TOP1 DNA topoisomerase I, Chlorocebus sabaeus

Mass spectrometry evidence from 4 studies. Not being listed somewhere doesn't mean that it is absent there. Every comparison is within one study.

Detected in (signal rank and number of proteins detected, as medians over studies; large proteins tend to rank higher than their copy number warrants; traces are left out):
COS-7 cells  rank 290 of 7900 (1 study)
Vero E6 cells (Chlorocebus sabaeus with Severe acute respiratory syndrome coronavirus 2)  rank 460 of 4300 (3 studies, 320 to 590)
Vero E6 cells  rank 570 of 5100 (2 studies, 280 to 850)